**At1g66680 (AR401), Arabidopsis thaliana [AT1G66680]**

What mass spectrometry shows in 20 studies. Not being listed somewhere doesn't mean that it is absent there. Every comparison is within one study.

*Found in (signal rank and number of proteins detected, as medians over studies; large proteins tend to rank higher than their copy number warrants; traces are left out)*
• cell suspension culture: rank 990 of 4800 (1 study)
• seedling: rank 1600 of 5000 (9 studies, middle half 1500 to 2700)
• root: rank 2000 of 6600 (5 studies, 1500 to 2500)
• whole plant: rank 1800 of 4300 (2 studies, 1700 to 1900)
• cultured cells: rank 2000 of 4700 (2 studies, 1300 to 2800)
• leaf epidermis (Arabidopsis thaliana with Fusarium graminearum): rank 1900 of 3600 (1 study)
• shoot: rank 2700 of 6000 (3 studies, 2300 to 3000)
• leaf epidermis: rank 2600 of 3700 (1 study)

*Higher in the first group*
• proUBQ10::sfGFP-MfnG (OMY-producing) vs wild type [roots of 14-day-old Arabidopsis thaliana seedlings grown on MS Gelzan plates]: 1.5× (n=3)

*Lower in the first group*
• 24 h white light vs 0 h (etiolated) [whole seedlings of Arabidopsis thaliana Col-0 grown 3 days in the dark]: 1.5× (n=3)
• 48 h white light vs 0 h (etiolated) [whole seedlings of Arabidopsis thaliana Col-0 grown 3 days in the dark]: 1.7× (n=3)
• 72 h white light vs 0 h (etiolated) [whole seedlings of Arabidopsis thaliana Col-0 grown 3 days in the dark]: 1.7× (n=3)
• 96 h white light vs 0 h (etiolated) [whole seedlings of Arabidopsis thaliana Col-0 grown 3 days in the dark]: 1.7× (n=3)

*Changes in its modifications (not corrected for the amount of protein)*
• S35 phosphorylation (AT1G66680): phosphate vs phosphate-starved [Arabidopsis thaliana suspension cell cultures]: 4.9× higher (n=4)
• S45 and/or S47 phosphorylation (AT1G66680): phosphate vs phosphate-starved [Arabidopsis thaliana suspension cell cultures]: 11× higher (n=4)
• S45 and/or S47 phosphorylation (AT1G66680): phosphite vs phosphate-starved [Arabidopsis thaliana suspension cell cultures]: 12× higher (n=3)
• S54 phosphorylation (AT1G66680): phosphate vs phosphate-starved [Arabidopsis thaliana suspension cell cultures]: 12× higher (n=4)
• S54 phosphorylation (AT1G66680): phosphite vs phosphate-starved [Arabidopsis thaliana suspension cell cultures]: 20× higher (n=3)
• T26 phosphorylation (AT1G66680): phosphate vs phosphate-starved [Arabidopsis thaliana suspension cell cultures]: 6.6× higher (n=4)